Schizosaccharomyces pombe bms1 Ribosome biogenesis protein bms1 [O94653]

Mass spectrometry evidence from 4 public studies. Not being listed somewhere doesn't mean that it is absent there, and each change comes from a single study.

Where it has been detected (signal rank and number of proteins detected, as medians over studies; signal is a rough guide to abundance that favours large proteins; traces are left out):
• cultured cells  no. 1100 of 3000 (2 studies, 900 to 1300)

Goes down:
• phosphate-free medium for 4 h vs before starvation [Schizosaccharomyces pombe whole-cell lysates]: 1.3-fold
• phosphate-free medium for 8 h vs before starvation [Schizosaccharomyces pombe whole-cell lysates]: 1.5-fold
• phosphate-free medium for 12 h vs before starvation [Schizosaccharomyces pombe whole-cell lysates]: 1.5-fold
• phosphate-free medium for 24 h vs before starvation [Schizosaccharomyces pombe whole-cell lysates]: 1.6-fold

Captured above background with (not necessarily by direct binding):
• Hap2-GFP pull-down vs untagged control [anti-GFP pull-downs from fission yeast cells]: quantified only in Hap2-GFP bait (n=3)